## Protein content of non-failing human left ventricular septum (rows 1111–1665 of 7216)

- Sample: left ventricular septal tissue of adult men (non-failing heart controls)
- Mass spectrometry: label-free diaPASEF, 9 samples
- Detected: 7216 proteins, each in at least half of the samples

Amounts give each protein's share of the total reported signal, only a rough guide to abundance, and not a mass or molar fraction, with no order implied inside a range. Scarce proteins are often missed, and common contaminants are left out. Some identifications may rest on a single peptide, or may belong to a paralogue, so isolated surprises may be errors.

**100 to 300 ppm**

| Gene | Protein |
| --- | --- |
| ADH1B | All-trans-retinol dehydrogenase [NAD(+)] ADH1B |
| ADIPOQ | Adiponectin |
| BZW2 | eIF5-mimic protein 1 |
| COA6 | Cytochrome c oxidase assembly factor 6 homolog |
| DDX6 | Probable ATP-dependent RNA helicase DDX6 |
| FARS2 | Phenylalanine--tRNA ligase, mitochondrial |
| GAMT | Guanidinoacetate N-methyltransferase |
| GPT | Alanine aminotransferase 1 |
| PARP1 | Poly [ADP-ribose] polymerase 1 |
| POSTN | Periostin |
| PPIL1 | Peptidyl-prolyl cis-trans isomerase-like 1 |
| PREP | Prolyl endopeptidase |
| PSMB1 | Proteasome subunit beta type-1 |
| RHOC | Rho-related GTP-binding protein RhoC |
| RPS16 | Small ribosomal subunit protein uS9 |
| RTCA | RNA 3'-terminal phosphate cyclase |
| SEC24C | Protein transport protein Sec24C |
| STRAP | Serine-threonine kinase receptor-associated protein |
| TOM1 | Target of Myb1 membrane trafficking protein |
| TOMM40 | Mitochondrial import receptor subunit TOM40 homolog |

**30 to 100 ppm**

| Gene | Name |
| --- | --- |
| A2ML1 | Alpha-2-macroglobulin-like protein 1 |
| AARSD1 | Alanyl-tRNA editing protein Aarsd1 |
| ABCB7 | Iron-sulfur clusters transporter ABCB7, mitochondrial |
| ABCB8 | Mitochondrial potassium channel ATP-binding subunit |
| ABCD3 | ATP-binding cassette sub-family D member 3 |
| ABHD14B | Putative protein-lysine deacylase ABHD14B |
| ABHD16A | Phosphatidylserine lipase ABHD16A |
| ABI3BP | Target of Nesh-SH3 |
| ACACB | Acetyl-CoA carboxylase 2 |
| ACBD5 | Acyl-CoA-binding domain-containing protein 5 |
| ACOX1 | Peroxisomal acyl-coenzyme A oxidase 1 |
| ACP2 | Lysosomal acid phosphatase |
| ACSF2 | Medium-chain acyl-CoA ligase ACSF2, mitochondrial |
| ACSL3 | Fatty acid CoA ligase Acsl3 |
| ACSL4 | Long-chain-fatty-acid--CoA ligase 4 |
| ACSS2 | Acetyl-coenzyme A synthetase, cytoplasmic |
| ACSS3 | Acyl-CoA synthetase short-chain family member 3, mitochondrial |
| ACTR3B | Actin-related protein 3B |
| ADRM1 | Proteasomal ubiquitin receptor ADRM1 |
| AFM | Afamin |
| AGRN | Agrin |
| AHNAK2 | Protein AHNAK2 |
| AIMP1 | Aminoacyl tRNA synthase complex-interacting multifunctional protein 1 |
| AKAP9 | A-kinase anchor protein 9 |
| ALDH1A1 | Aldehyde dehydrogenase 1A1 |
| ALDH1B1 | Aldehyde dehydrogenase X, mitochondrial |
| ALDH3A2 | Aldehyde dehydrogenase family 3 member A2 |
| ANGPTL2 | Angiopoietin-related protein 2 |
| ANK2 | Ankyrin-2 |
| ANXA4 | Annexin A4 |
| AP2A1 | AP-2 complex subunit alpha-1 |
| AP2A2 | AP-2 complex subunit alpha-2 |
| AP2M1 | AP-2 complex subunit mu |
| AP2S1 | AP-2 complex subunit sigma |
| API5 | Apoptosis inhibitor 5 |
| APMAP | Adipocyte plasma membrane-associated protein |
| APOA4 | Apolipoprotein A-IV |
| APOC3 | Apolipoprotein C-III |
| APOE | Apolipoprotein E |
| APPL1 | DCC-interacting protein 13-alpha |
| ARF4 | ADP-ribosylation factor 4 |
| ARHGAP28 | Rho GTPase-activating protein 28 |
| ARL8B | ADP-ribosylation factor-like protein 8B |
| ARMC1 | Armadillo repeat-containing protein 1 |
| ARMCX1 | Armadillo repeat-containing X-linked protein 1 |
| ARMT1 | Damage-control phosphatase ARMT1 |
| ARPC1A | Actin-related protein 2/3 complex subunit 1A |
| ARPC2 | Actin-related protein 2/3 complex subunit 2 |
| ARPC5L | Actin-related protein 2/3 complex subunit 5-like protein |
| ASB9 | Ankyrin repeat and SOCS box protein 9 |
| ASS1 | Argininosuccinate synthase |
| ATP2A3 | Sarcoplasmic/endoplasmic reticulum calcium ATPase 3 |
| ATP5MJ | ATP synthase F(0) complex subunit j, mitochondrial |
| ATP6V1A | V-type proton ATPase catalytic subunit A |
| ATP6V1B2 | V-type proton ATPase subunit B, brain isoform |
| BAG6 | Large proline-rich protein BAG6 |
| BCAP31 | B-cell receptor-associated protein 31 |
| BCKDK | Branched-chain alpha-ketoacid dehydrogenase kinase |
| BLTP3A | Bridge-like lipid transfer protein family member 3A |
| BPNT1 | 3'(2'),5'-bisphosphate nucleotidase 1 |
| BST2 | Bone marrow stromal antigen 2 |
| C11orf54 | Ester hydrolase C11orf54 |
| C12orf57 | Protein C10 |
| C8orf82 | UPF0598 protein C8orf82 |
| CA2 | Carbonic anhydrase 2 |
| CA3 | Carbonic anhydrase 3 |
| CA4 | Carbonic anhydrase 4 |
| CACNA2D1 | Voltage-dependent calcium channel subunit alpha-2/delta-1 |
| CACYBP | Calcyclin-binding protein |
| CAND1 | Cullin-associated NEDD8-dissociated protein 1 |
| CASS4 | Cas scaffolding protein family member 4 |
| CAV2 | Caveolin-2 |
| CAVIN3 | Caveolae-associated protein 3 |
| CCDC144A/CCDC144BP | Coiled-coil domain-containing protein 144A |
| CD2AP | CD2-associated protein |
| CD34 | Hematopoietic progenitor cell antigen CD34 |
| CEP131 | Centrosomal protein of 131 kDa |
| CES1 | Liver carboxylesterase 1 |
| CFAP58 | Cilia- and flagella-associated protein 58 |
| CFHR1 | Complement factor H-related protein 1 |
| CHCHD4 | Mitochondrial intermembrane space import and assembly protein 40 |
| CHID1 | Chitinase domain-containing protein 1 |
| CHMP1B | Charged multivesicular body protein 1b |
| CHMP4B | Charged multivesicular body protein 4b |
| CHP1 | Calcineurin B homologous protein 1 |
| CIAPIN1 | Anamorsin |
| CLIC5 | Chloride intracellular channel protein 5 |
| CLIP1 | CAP-Gly domain-containing linker protein 1 |
| CMC2 | COX assembly mitochondrial protein 2 homolog |
| CMYA5 | Cardiomyopathy-associated protein 5 |
| CNBP | CCHC-type zinc finger nucleic acid binding protein |
| CNN3 | Calponin-3 |
| COL1A2 | Collagen alpha-2(I) chain |
| COL3A1 | Collagen alpha-1(III) chain |
| COMMD1 | COMM domain-containing protein 1 |
| COPB2 | Coatomer subunit beta' |
| COPS3 | COP9 signalosome complex subunit 3 |
| COPS4 | COP9 signalosome complex subunit 4 |
| COPS5 | COP9 signalosome complex subunit 5 |
| COPS6 | COP9 signalosome complex subunit 6 |
| COQ10A | Coenzyme Q-binding protein COQ10 homolog A, mitochondrial |
| COQ6 | Ubiquinone biosynthesis monooxygenase COQ6, mitochondrial |
| CORO1B | Coronin-1B |
| CORO1C | Coronin-1C |
| COX6A1 | Cytochrome c oxidase subunit 6A1, mitochondrial |
| COX7A2L | Cytochrome c oxidase subunit 7A2-like, mitochondrial |
| CPA3 | Mast cell carboxypeptidase A |
| CRK | Adapter molecule crk |
| CTNND1 | Catenin delta-1 |
| CTTN | Src substrate cortactin |
| CUL5 | Cullin-5 |
| CYB5A | Cytochrome b5 |
| CYP1A1 | Cytochrome P450 1A1 |
| CZIB | CXXC motif containing zinc binding protein |
| DAP3 | Small ribosomal subunit protein mS29 |
| DCTN3 | Dynactin subunit 3 |
| DDX19A | ATP-dependent RNA helicase DDX19A |
| DDX3X | ATP-dependent RNA helicase DDX3X |
| DDX5 | Probable ATP-dependent RNA helicase DDX5 |
| DEF6 | Differentially expressed in FDCP 6 homolog |
| DEFB130B/DEFB130A | Beta-defensin 130B |
| DENR | Density-regulated protein |
| DHRS7 | Dehydrogenase/reductase SDR family member 7 |
| DHTKD1 | 2-oxoadipate dehydrogenase complex component E1 |
| DIABLO | Diablo IAP-binding mitochondrial protein |
| DNAJB1 | DnaJ homolog subfamily B member 1 |
| DNM2 | Dynamin-2 |
| DNPH1 | 5-hydroxymethyl-dUMP N-hydrolase |
| DPP9 | Dipeptidyl peptidase 9 |
| DPT | Dermatopontin |
| DPYSL3 | Dihydropyrimidinase-related protein 3 |
| DSC2 | Desmocollin-2 |
| DYNC1LI1 | Cytoplasmic dynein 1 light intermediate chain 1 |
| DYNC1LI2 | Cytoplasmic dynein 1 light intermediate chain 2 |
| DYNLL2 | Dynein light chain 2, cytoplasmic |
| DYNLRB1 | Dynein light chain roadblock-type 1 |
| EBP | 3-beta-hydroxysteroid-Delta(8),Delta(7)-isomerase |
| ECHDC1 | Ethylmalonyl-CoA decarboxylase |
| ECPAS | Proteasome adapter and scaffold protein ECM29 |
| EIF1 | Eukaryotic translation initiation factor 1 |
| EIF1AX | Eukaryotic translation initiation factor 1A, X-chromosomal |
| EIF2B5 | Translation initiation factor eIF2B subunit epsilon |
| EIF2S1 | Eukaryotic translation initiation factor 2 subunit 1 |
| EIF3A | Eukaryotic translation initiation factor 3 subunit A |
| EIF3B | Eukaryotic translation initiation factor 3 subunit B |
| EIF3F | Eukaryotic translation initiation factor 3 subunit F |
| EIF3M | Eukaryotic translation initiation factor 3 subunit M |
| EIF4A2 | Eukaryotic initiation factor 4A-II |
| EIF4E | Eukaryotic translation initiation factor 4E |
| EIF4G2 | Eukaryotic translation initiation factor 4 gamma 2 |
| ELAVL1 | ELAV-like protein 1 |
| EMD | Emerin |
| ENDOG | Endonuclease G, mitochondrial |
| ENOPH1 | Enolase-phosphatase E1 |
| EPB41L2 | Band 4.1-like protein 2 |
| EPHX2 | Bifunctional epoxide hydrolase 2 |
| EPM2A | Laforin |
| EPRS1 | Bifunctional glutamate/proline--tRNA ligase |
| ERAP1 | Endoplasmic reticulum aminopeptidase 1 |
| ERC1 | ELKS/Rab6-interacting/CAST family member 1 |
| ERP44 | Endoplasmic reticulum resident protein 44 |
| ESAM | Endothelial cell-selective adhesion molecule |
| ESYT1 | Extended synaptotagmin-1 |
| F13A1 | Coagulation factor XIII A chain |
| F2 | Prothrombin |
| FAHD1 | Oxaloacetate tautomerase FAHD1, mitochondrial |
| FAHD2A | Oxaloacetate tautomerase FAHD2A, mitochondrial |
| FAM98A | Protein FAM98A |
| FBLN2 | Fibulin-2 |
| FBLN5 | Fibulin-5 |
| FBN2 | Fibrillin-2 |
| FDPS | Farnesyl pyrophosphate synthase |
| FDXR | NADPH:adrenodoxin oxidoreductase, mitochondrial |
| FECH | Ferrochelatase, mitochondrial |
| FHIT | Bis(5'-adenosyl)-triphosphatase |
| FKBP3 | Peptidyl-prolyl cis-trans isomerase FKBP3 |
| FKBP4 | Peptidyl-prolyl cis-trans isomerase FKBP4 |
| FLOT2 | Flotillin-2 |
| FSCN1 | Fascin |
| FUBP1 | Far upstream element-binding protein 1 |
| FXR2 | RNA-binding protein FXR2 |
| G3BP2 | Ras GTPase-activating protein-binding protein 2 |
| GAA | Lysosomal alpha-glucosidase |
| GALK1 | Galactokinase |
| GALM | Galactose mutarotase |
| GCLC | Glutamate--cysteine ligase catalytic subunit |
| GGCT | Gamma-glutamylcyclotransferase |
| GJA1 | Gap junction alpha-1 protein |
| GK | Glycerol kinase |
| GLB1 | Beta-galactosidase |
| GLG1 | Golgi apparatus protein 1 |
| GLRX3 | Glutaredoxin-3 |
| GLRX5 | Glutaredoxin-related protein 5, mitochondrial |
| GLS | Glutaminase kidney isoform, mitochondrial |
| GNA11 | Guanine nucleotide-binding protein subunit alpha-11 |
| GNAI1 | Guanine nucleotide-binding protein G(i) subunit alpha-1 |
| GNG7 | Guanine nucleotide-binding protein G(I)/G(S)/G(O) subunit gamma-7 |
| GPC1 | Glypican-1 |
| GPD1 | Glycerol-3-phosphate dehydrogenase [NAD(+)], cytoplasmic |
| GPD2 | Glycerol-3-phosphate dehydrogenase, mitochondrial |
| GPHN | Gephyrin |
| GPS1 | COP9 signalosome complex subunit 1 |
| GSS | Glutathione synthetase |
| GSTM1 | Glutathione S-transferase Mu 1 |
| H1-0 | Histone H1.0 |
| H1-2 | Histone H1.2 |
| H2AC21 | Histone H2A type 2-B |
| H3-7 | Histone H3-7 |
| HARS2 | Histidine--tRNA ligase, mitochondrial |
| HDGFL2 | Hepatoma-derived growth factor-related protein 2 |
| HDHD2 | Haloacid dehalogenase-like hydrolase domain-containing protein 2 |
| HDHD5 | Haloacid dehalogenase-like hydrolase domain-containing 5 |
| HEBP1 | Heme-binding protein 1 |
| HNRNPA3 | Heterogeneous nuclear ribonucleoprotein A3 |
| HNRNPDL | Heterogeneous nuclear ribonucleoprotein D-like |
| HNRNPUL2 | Heterogeneous nuclear ribonucleoprotein U-like protein 2 |
| HSPA12B | Heat shock 70 kDa protein 12B |
| HSPB3 | Heat shock protein beta-3 |
| HSPBP1 | Hsp70-binding protein 1 |
| HTRA2 | Serine protease HTRA2, mitochondrial |
| HYOU1 | Hypoxia up-regulated protein 1 |
| IARS1 | Isoleucine--tRNA ligase, cytoplasmic |
| IDE | Insulin-degrading enzyme |
| IGFBP7 | Insulin-like growth factor-binding protein 7 |
| IGHV1-2 | Immunoglobulin heavy variable 1-2 |
| IGHV1-69 | Immunoglobulin heavy variable 1-69 |
| IGHV3-23 | Immunoglobulin heavy variable 3-23 |
| IGHV3-7 | Immunoglobulin heavy variable 3-7 |
| IGKV1-5 | Immunoglobulin kappa variable 1-5 |
| IGKV2-28/IGKV2D-28 | Immunoglobulin kappa variable 2-28 |
| ILVBL | 2-hydroxyacyl-CoA lyase 2 |
| IPO7 | Importin-7 |
| IQGAP1 | Ras GTPase-activating-like protein IQGAP1 |
| ISCA2 | Iron-sulfur cluster assembly 2 homolog, mitochondrial |
| IST1 | IST1 homolog |
| ISYNA1 | Inositol-3-phosphate synthase 1 |
| ITIH4 | Inter-alpha-trypsin inhibitor heavy chain H4 |
| ITPR3 | Inositol 1,4,5-trisphosphate-gated calcium channel ITPR3 |
| JPH2 | Junctophilin-2 |
| KANK2 | KN motif and ankyrin repeat domain-containing protein 2 |
| KANK3 | KN motif and ankyrin repeat domain-containing protein 3 |
| KDM5C | Lysine-specific demethylase 5C |
| KHDRBS1 | KH domain-containing, RNA-binding, signal transduction-associated protein 1 |
| KHSRP | Far upstream element-binding protein 2 |
| KPNA1 | Importin subunit alpha-5 |
| KPNA3 | Importin subunit alpha-4 |
| KPNA4 | Importin subunit alpha-3 |
| KPNA6 | Importin subunit alpha-7 |
| KTN1 | Kinectin |
| L2HGDH | L-2-hydroxyglutarate dehydrogenase, mitochondrial |
| LAMP1 | Lysosome-associated membrane glycoprotein 1 |
| LAMP2 | Lysosome-associated membrane glycoprotein 2 |
| LAMTOR3 | Ragulator complex protein LAMTOR3 |
| LBP | Lipopolysaccharide-binding protein |
| LCLAT1 | Lysocardiolipin acyltransferase 1 |
| LIMCH1 | LIM and calponin homology domains-containing protein 1 |
| LIMS3/LIMS4 | LIM and senescent cell antigen-like-containing domain protein 3 |
| LMAN1 | Protein ERGIC-53 |
| LMAN2 | Vesicular integral-membrane protein VIP36 |
| LNPEP | Leucyl-cystinyl aminopeptidase |
| LPP | Lipoma-preferred partner |
| LRRC40 | Leucine-rich repeat-containing protein 40 |
| LRRC59 | Leucine-rich repeat-containing protein 59 |
| LSM5 | U6 snRNA-associated Sm-like protein LSm5 |
| LYZ | Lysozyme C |
| MAIP1 | m-AAA protease-interacting protein 1, mitochondrial |
| MAP1B | Microtubule-associated protein 1B |
| MAP2K1 | Dual specificity mitogen-activated protein kinase kinase 1 |
| MAPK1 | Mitogen-activated protein kinase 1 |
| MAPK1IP1L | MAPK-interacting and spindle-stabilizing protein-like |
| MAPRE3 | Microtubule-associated protein RP/EB family member 3 |
| MAPT | Microtubule-associated protein tau |
| MARCKS | Myristoylated alanine-rich C-kinase substrate |
| MARS1 | Methionine--tRNA ligase, cytoplasmic |
| MAT2A | S-adenosylmethionine synthase isoform type-2 |
| MBNL1 | Muscleblind-like protein 1 |
| MCAM | Cell surface glycoprotein MUC18 |
| ME1 | NADP-dependent malic enzyme |
| MESD | LRP chaperone MESD |
| METAP2 | Methionine aminopeptidase 2 |
| MICOS13 | MICOS complex subunit MIC13 |
| MIPEP | Mitochondrial intermediate peptidase |
| MOCS2 | Molybdopterin synthase catalytic subunit |
| MOGS | Mannosyl-oligosaccharide glucosidase |
| MPC1 | Mitochondrial pyruvate carrier 1 |
| MPI | Mannose-6-phosphate isomerase |
| MPV17 | Mitochondrial inner membrane protein Mpv17 |
| MRPL12 | Large ribosomal subunit protein bL12m |
| MRPL17 | Large ribosomal subunit protein bL17m |
| MRPL50 | Large ribosomal subunit protein mL50 |
| MRPL51 | Large ribosomal subunit protein mL51 |
| MRPS22 | Small ribosomal subunit protein mS22 |
| MRPS23 | Small ribosomal subunit protein mS23 |
| MRPS27 | Small ribosomal subunit protein mS27 |
| MRPS6 | Small ribosomal subunit protein bS6m |
| MT-CYB | Cytochrome b |
| MT2A | Metallothionein-2 |
| MTPN | Myotrophin |
| MVP | Major vault protein |
| MXRA7 | Matrix-remodeling-associated protein 7 |
| MYDGF | Myeloid-derived growth factor |
| MYL7 | Myosin regulatory light chain 2, atrial isoform |
| NAE1 | NEDD8-activating enzyme E1 regulatory subunit |
| NANS | N-acetylneuraminate-9-phosphate synthase |
| NAP1L1 | Nucleosome assembly protein 1-like 1 |
| NAPG | Gamma-soluble NSF attachment protein |
| NARS1 | Asparagine--tRNA ligase, cytoplasmic |
| NAXD | ATP-dependent (S)-NAD(P)H-hydrate dehydratase |
| NCL | Nucleolin |
| NDRG4 | Protein NDRG4 |
| NDUFAF5 | Arginine-hydroxylase NDUFAF5, mitochondrial |
| NDUFAF6 | NADH dehydrogenase (ubiquinone) complex I, assembly factor 6 |
| NEDD8 | Ubiquitin-like protein NEDD8 |
| NEK7 | Serine/threonine-protein kinase Nek7 |
| NENF | Neudesin |
| NFS1 | Cysteine desulfurase |
| NIPSNAP1 | Protein NipSnap homolog 1 |
| NOL3 | Nucleolar protein 3 |
| NOMO2 | BOS complex subunit NOMO2 |
| NONO | Non-POU domain-containing octamer-binding protein |
| NPC2 | NPC intracellular cholesterol transporter 2 |
| NPLOC4 | Nuclear protein localization protein 4 homolog |
| NPTN | Neuroplastin |
| NRP1 | Neuropilin-1 |
| NUDC | Nuclear migration protein nudC |
| NUDT19 | Acyl-coenzyme A diphosphatase NUDT19 |
| OCIAD1 | OCIA domain-containing protein 1 |
| OMA1 | Metalloendopeptidase OMA1, mitochondrial |
| OPLAH | 5-oxoprolinase |
| OTUB1 | Ubiquitin thioesterase OTUB1 |
| OXSR1 | Serine/threonine-protein kinase OSR1 |
| PA2G4 | Proliferation-associated protein 2G4 |
| PACSIN2 | Protein kinase C and casein kinase substrate in neurons protein 2 |
| PCBD1 | Pterin-4-alpha-carbinolamine dehydratase |
| PDCD5 | Programmed cell death protein 5 |
| PDE1C | Dual specificity calcium/calmodulin-dependent 3',5'-cyclic nucleotide phosphodiesterase 1C |
| PDE3A | cGMP-inhibited 3',5'-cyclic phosphodiesterase 3A |
| PDP1 | [Pyruvate dehydrogenase [acetyl-transferring]]-phosphatase 1, mitochondrial |
| PDXK | Pyridoxal kinase |
| PDXP | Chronophin |
| PEA15 | Astrocytic phosphoprotein PEA-15 |
| PEPD | Xaa-Pro dipeptidase |
| PFDN1 | Prefoldin subunit 1 |
| PFDN6 | Prefoldin subunit 6 |
| PFKFB2 | 6-phosphofructo-2-kinase/fructose-2,6-bisphosphatase 2 |
| PGM3 | Phosphoacetylglucosamine mutase |
| PGRMC1 | Membrane-associated progesterone receptor component 1 |
| PHKB | Phosphorylase b kinase regulatory subunit beta |
| PI4KA | Phosphatidylinositol 4-kinase alpha |
| PIN1 | Peptidyl-prolyl cis-trans isomerase NIMA-interacting 1 |
| PITPNB | Phosphatidylinositol transfer protein beta isoform |
| PITRM1 | Presequence protease, mitochondrial |
| PKN2 | Serine/threonine-protein kinase N2 |
| PLCL1 | Inactive phospholipase C-like protein 1 |
| PLIN3 | Perilipin-3 |
| PLP2 | Proteolipid protein 2 |
| PMPCA | Mitochondrial-processing peptidase subunit alpha |
| PNKP | Bifunctional polynucleotide phosphatase/kinase |
| PODXL | Podocalyxin |
| POPDC1 | Popeye domain-containing protein 1 |
| POR | NADPH--cytochrome P450 reductase |
| PPID | Peptidyl-prolyl cis-trans isomerase D |
| PPM1A | Protein phosphatase 1A |
| PPP1R12A | Protein phosphatase 1 regulatory subunit 12A |
| PPP1R13L | RelA-associated inhibitor |
| PPP5C | Serine/threonine-protein phosphatase 5 |
| PRDX4 | Peroxiredoxin-4 |
| PRKAB2 | 5'-AMP-activated protein kinase subunit beta-2 |
| PRKCSH | Glucosidase 2 subunit beta |
| PRKDC | DNA-dependent protein kinase catalytic subunit |
| PRMT1 | Protein arginine N-methyltransferase 1 |
| PROB1 | Proline-rich basic protein 1 |
| PRPS1 | Ribose-phosphate pyrophosphokinase 1 |
| PRPS1L1 | Ribose-phosphate pyrophosphokinase 3 |
| PRPS2 | Ribose-phosphate pyrophosphokinase 2 |
| PRUNE1 | Exopolyphosphatase PRUNE1 |
| PSMB2 | Proteasome subunit beta type-2 |
| PSMB3 | Proteasome subunit beta type-3 |
| PSMC1 | 26S proteasome regulatory subunit 4 |
| PSMC4 | 26S proteasome regulatory subunit 6B |
| PSMC5 | 26S proteasome regulatory subunit 8 |
| PSMD12 | 26S proteasome non-ATPase regulatory subunit 12 |
| PSMD13 | 26S proteasome non-ATPase regulatory subunit 13 |
| PSMD14 | 26S proteasome non-ATPase regulatory subunit 14 |
| PSMD2 | 26S proteasome non-ATPase regulatory subunit 2 |
| PSMD4 | 26S proteasome non-ATPase regulatory subunit 4 |
| PTBP1 | Polypyrimidine tract-binding protein 1 |
| PTPN11 | Tyrosine-protein phosphatase non-receptor type 11 |
| QARS1 | Glutamine--tRNA ligase |
| QKI | KH domain-containing RNA-binding protein QKI |
| RAB12 | Ras-related protein Rab-12 |
| RAB14 | Ras-related protein Rab-14 |
| RAB5A | Ras-related protein Rab-5A |
| RALB | Ras-related protein Ral-B |
| RALY | RNA-binding protein Raly |
| RANBP3 | Ran-binding protein 3 |
| RARS1 | Arginine--tRNA ligase, cytoplasmic |
| RBBP4 | Histone-binding protein RBBP4 |
| RBSN | Rabenosyn-5 |
| RDH11 | Retinol dehydrogenase 11 |
| RHOT1 | Mitochondrial Rho GTPase 1 |
| RHOT2 | Mitochondrial Rho GTPase 2 |
| RNPEP | Aminopeptidase B |
| ROCK2 | Rho-associated protein kinase 2 |
| RPL15 | Large ribosomal subunit protein eL15 |
| RPL19 | Large ribosomal subunit protein eL19 |
| RPL21 | Large ribosomal subunit protein eL21 |
| RPL23A | Large ribosomal subunit protein uL23 |
| RPL26 | Large ribosomal subunit protein uL24 |
| RPL27 | Large ribosomal subunit protein eL27 |
| RPL27A | Large ribosomal subunit protein uL15 |
| RPL29 | Large ribosomal subunit protein eL29 |
| RPL5 | Large ribosomal subunit protein uL18 |
| RPL7A | Large ribosomal subunit protein eL8 |
| RPL8 | Large ribosomal subunit protein uL2 |
| RPLP0 | Large ribosomal subunit protein uL10 |
| RPS10 | Small ribosomal subunit protein eS10 |
| RPS11 | Small ribosomal subunit protein uS17 |
| RPS17 | Small ribosomal subunit protein eS17 |
| RPS21 | Small ribosomal subunit protein eS21 |
| RPS4X | Small ribosomal subunit protein eS4, X isoform |
| RPS8 | Small ribosomal subunit protein eS8 |
| RRM2B | Ribonucleoside-diphosphate reductase subunit M2 B |
| RSU1 | Ras suppressor protein 1 |
| RTN4 | Reticulon-4 |
| RUVBL2 | RuvB-like 2 |
| RYR1 | Ryanodine receptor 1 |
| S100A11 | Protein S100-A11 |
| SAA1 | Serum amyloid A-1 protein |
| SAAL1 | Protein SAAL1 |
| SACM1L | Phosphatidylinositol-3-phosphatase SAC1 |
| SARS1 | Serine--tRNA ligase, cytoplasmic |
| SARS2 | Serine--tRNA ligase, mitochondrial |
| SBDS | Ribosome maturation protein SBDS |
| SCARB2 | Lysosome membrane protein 2 |
| SDHC | Succinate dehydrogenase cytochrome b560 subunit, mitochondrial |
| SDR39U1 | Epimerase family protein SDR39U1 |
| SEC13 | Protein SEC13 homolog |
| SEC22B | Vesicle-trafficking protein SEC22b |
| SEC23A | Protein transport protein Sec23A |
| SEC31A | Protein transport protein Sec31A |
| SERPIND1 | Heparin cofactor 2 |
| SERPINF1 | Pigment epithelium-derived factor |
| SERPINF2 | Alpha-2-antiplasmin |
| SERPINH1 | Serpin H1 |
| SH3BGR | SH3 domain-binding glutamic acid-rich protein |
| SH3BGRL | Adapter SH3BGRL |
| SH3GLB1 | Endophilin-B1 |
| SHMT2 | Serine hydroxymethyltransferase, mitochondrial |
| SIK2 | Serine/threonine-protein kinase SIK2 |
| SIRT3 | NAD-dependent protein deacetylase sirtuin-3, mitochondrial |
| SKP1 | S-phase kinase-associated protein 1 |
| SLC25A1 | Tricarboxylate transport protein, mitochondrial |
| SLC35A4 | SLC35A4 upstream open reading frame protein |
| SLC44A2 | Choline transporter-like protein 2 |
| SND1 | Staphylococcal nuclease domain-containing protein 1 |
| SNRNP40 | U5 small nuclear ribonucleoprotein 40 kDa protein |
| SNRPD3 | Small nuclear ribonucleoprotein Sm D3 |
| SNX1 | Sorting nexin-1 |
| SNX2 | Sorting nexin-2 |
| SOD3 | Extracellular superoxide dismutase [Cu-Zn] |
| SPEG | Striated muscle preferentially expressed protein kinase |
| SPTB | Spectrin beta chain, erythrocytic |
| SQOR | Sulfide:quinone oxidoreductase, mitochondrial |
| SRP9 | Signal recognition particle 9 kDa protein |
| SRSF1 | Serine/arginine-rich splicing factor 1 |
| SRSF3 | Serine/arginine-rich splicing factor 3 |
| SRSF7 | Serine/arginine-rich splicing factor 7 |
| STOM | Stomatin |
| STX8 | Syntaxin-8 |
| SUGP2 | SURP and G-patch domain-containing protein 2 |
| SUGT1 | Protein SGT1 homolog |
| SUMO4 | Small ubiquitin-related modifier 4 |
| SUN2 | SUN domain-containing protein 2 |
| SUPV3L1 | ATP-dependent RNA helicase SUPV3L1, mitochondrial |
| SURF1 | Surfeit locus protein 1 |
| SYPL1 | Synaptophysin-like protein 1 |
| TACO1 | Translational activator of cytochrome c oxidase 1 |
| TANGO2 | Transport and Golgi organization protein 2 homolog |
| TARDBP | TAR DNA-binding protein 43 |
| TBC1D15 | TBC1 domain family member 15 |
| TBC1D4 | TBC1 domain family member 4 |
| TECRL | Trans-2,3-enoyl-CoA reductase-like |
| TFG | Protein TFG |
| THEM6 | Protein THEM6 |
| TIMM10 | Mitochondrial import inner membrane translocase subunit Tim10 |
| TJP1 | Tight junction protein 1 |
| TKT | Transketolase |
| TMA7B/TMA7 | Translation machinery-associated protein 7B |
| TMED1 | Transmembrane emp24 domain-containing protein 1 |
| TMEM43 | Transmembrane protein 43 |
| TMT1A | Thiol S-methyltransferase TMT1A |
| TMX3 | Protein disulfide-isomerase TMX3 |
| TMX4 | Thioredoxin-related transmembrane protein 4 |
| TNIP3 | TNFAIP3-interacting protein 3 |
| TNNI1 | Troponin I, slow skeletal muscle |
| TNPO1 | Transportin-1 |
| TPM4 | Tropomyosin alpha-4 chain |
| TPP2 | Tripeptidyl-peptidase 2 |
| TPSB2 | Tryptase beta-2 |
| TPT1 | Translationally-controlled tumor protein |
| TRIM54 | Tripartite motif-containing protein 54 |
| TRIM55 | Tripartite motif-containing protein 55 |
| TRMT10C | tRNA methyltransferase 10 homolog C |
| TSEN54 | tRNA-splicing endonuclease subunit Sen54 |
| TSPO | Translocator protein |
| TTC38 | Tetratricopeptide repeat protein 38 |
| TUBA8 | Tubulin alpha-8 chain |
| TWF2 | Twinfilin-2 |
| TXLNB | Beta-taxilin |
| TXNDC5 | Thioredoxin domain-containing protein 5 |
| U2AF2 | Splicing factor U2AF 65 kDa subunit |
| UAP1 | UDP-N-acetylhexosamine pyrophosphorylase |
| UBE2D1 | Ubiquitin-conjugating enzyme E2 D1 |
| UBE2E1 | Ubiquitin-conjugating enzyme E2 E1 |
| UBE2L3 | Ubiquitin-conjugating enzyme E2 L3 |
| UGGT1 | UDP-glucose:glycoprotein glucosyltransferase 1 |
| UPF1 | Regulator of nonsense transcripts 1 |
| UQCC2 | Ubiquinol-cytochrome c reductase complex assembly factor 2 |
| USP19 | Ubiquitin carboxyl-terminal hydrolase 19 |
| USP34 | Ubiquitin carboxyl-terminal hydrolase 34 |
| USP7 | Ubiquitin carboxyl-terminal hydrolase 7 |
| USP9X | Ubiquitin carboxyl-terminal hydrolase 9X |
| VARS1 | Valine--tRNA ligase |
| VBP1 | Prefoldin subunit 3 |
| VLDLR | Very low-density lipoprotein receptor |
| VPS26A | Vacuolar protein sorting-associated protein 26A |
| VPS29 | Vacuolar protein sorting-associated protein 29 |
| VPS4B | Vacuolar protein sorting-associated protein 4B |
| VTA1 | Vacuolar protein sorting-associated protein VTA1 homolog |
| WASHC5 | WASH complex subunit 5 |
| WBP2 | WW domain-binding protein 2 |
| XRCC5 | X-ray repair cross-complementing protein 5 |
| XRCC6 | X-ray repair cross-complementing protein 6 |
| ZFP14 | Zinc finger protein 14 homolog |